**traP – Signal transduction protein TRAP, Staphylococcus aureus [Q2G2F3]**

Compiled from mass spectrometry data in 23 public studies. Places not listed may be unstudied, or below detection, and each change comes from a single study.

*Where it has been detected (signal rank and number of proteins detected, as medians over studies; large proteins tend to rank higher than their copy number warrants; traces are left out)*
• cultured cells	no. 230 of 1300 (21 studies, middle half 130 to 300)

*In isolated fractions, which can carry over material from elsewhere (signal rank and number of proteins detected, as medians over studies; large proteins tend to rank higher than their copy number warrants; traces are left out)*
• cultured cells, culture medium	no. 150 of 950 (2 studies, 63 to 240)

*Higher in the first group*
• Staphylococcus aureus strain BPH2819 cultured cells | pooled human serum (2 h) vs RPMI 1640 medium (2 h) | 1.5× (n=6)
• Staphylococcus aureus USA300 JE2 strains grown in Mueller-Hinton broth | monensin-resistant mutant 1 vs susceptible parent strain | 1.3× (n=2)
• culture supernatant (secretome) of methicillin-resistant Staphylococcus aureus MRSA-1369 grown in chemically defined medium | SS1045B (0.5 uM, 18 h) vs DMSO vehicle | 1.4× (n=3)

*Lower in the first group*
• ciprofloxacin-resistant Staphylococcus aureus (strain NCTC 8325 background) | A549 cell infection environment vs TSB medium | 1.7× (n=3)
• cultures of vancomycin-intermediate Staphylococcus aureus strain JKD6008 grown in Mueller-Hinton medium | vancomycin (8 µg/mL, 30 min) vs untreated | 1.5× (n=3)
• Staphylococcus aureus JE2 (MRSA) cultures grown on agar | growth in milk vs growth on BHI | 5.9× (n=5)
• Staphylococcus aureus JE2 (MRSA) cultures grown on agar | growth in milk vs growth on bovine serum | 5.3× (n=5)
• Staphylococcus aureus NCTC 8325 bacteria adhered to 3D-printed Ti-6Al-4V ELI surfaces for 8 h | TiO2 nanotube surface vs plain 3D-printed titanium surface | 1.6× (n=3)